Title: Chlamydomonas reinhardtii FAP12 (Lipase Domain Flagellar Associated Protein 12___(1 of 1) 3.1.1.34//3.1.1.79 - Lipoprotein lipase / Diglyceride lipase // Hormone-sensitive lipase / HSL) [CHLRE_09g390615v5]

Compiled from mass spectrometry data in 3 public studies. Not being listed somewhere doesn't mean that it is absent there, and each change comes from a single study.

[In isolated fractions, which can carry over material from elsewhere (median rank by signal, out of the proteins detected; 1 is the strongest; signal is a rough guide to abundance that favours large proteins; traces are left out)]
  flagella, membrane and matrix; no. 2 of 560 (1 study)

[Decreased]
  0.2 M NaCl for 18 h vs time-matched control without added NaCl, in cultures of Chlamydomonas reinhardtii low-starch strain CC-4325 sta1-1 grown in TAP medium: 1.4-fold (n=2)
  0.2 M NaCl for 11 h vs onset of NaCl stress (0 h), in cultures of Chlamydomonas reinhardtii low-starch strain CC-4325 sta1-1 grown in TAP medium: 1.8-fold (n=2)
  0.2 M NaCl for 18 h vs onset of NaCl stress (0 h), in cultures of Chlamydomonas reinhardtii low-starch strain CC-4325 sta1-1 grown in TAP medium: 1.8-fold (n=2)
  high light for 24 h vs normal light, in Chlamydomonas reinhardtii cells grown photoautotrophically in TP medium (strains CC-124, CC-125 and CC-4375 IFT46::YFP): 1.6-fold (n=12)